Mus musculus Tmem79, Transmembrane protein 79

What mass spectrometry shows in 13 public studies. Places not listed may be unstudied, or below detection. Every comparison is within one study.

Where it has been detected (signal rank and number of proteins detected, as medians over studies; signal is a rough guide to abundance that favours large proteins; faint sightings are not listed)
* brown adipose tissue | #2700 of 5300 (6 studies, 1700 to 4000)
* colon epithelial cells | #4000 of 7700 (1 study)
* paw skin | #4100 of 6900 (2 studies, 3900 to 4300)

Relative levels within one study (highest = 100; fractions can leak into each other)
* fractions of 4T1 cells: small extracellular vesicles 100, motile vesicles 26, blebbisomes 11, large extracellular vesicles 5, down to 2800 g pellet 4

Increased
* imiquimod with vehicle gel vs vehicle gel only, in back skin of adult mice: 1.8-fold (n=6)
* cold (5 °C) vs thermoneutral (30 °C), 3 weeks, in subcutaneous white adipose tissue of male C57BL/6J mice: 3.4-fold (n=5)

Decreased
* high-fat diet vs normal chow diet, in interscapular brown adipose tissue of mice: 2.7-fold (n=4)
* CYLD-deficient vs wild-type, day 4 of reprogramming, in mouse embryonic fibroblasts and early iPSC colonies during reprogramming with Yamanaka factors: 3.4-fold (n=3)
* CpG vs mock, in MutuDC dendritic cell line from mouse: 3.5-fold (n=3)

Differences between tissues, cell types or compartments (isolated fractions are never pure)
* MoVes vs small EVs, in extracellular vesicles from mouse 4T1 breast cancer cells: 3-fold lower (n=3)
* MoVes vs large EVs, in extracellular vesicles from mouse 4T1 breast cancer cells: 4.4-fold higher (n=3)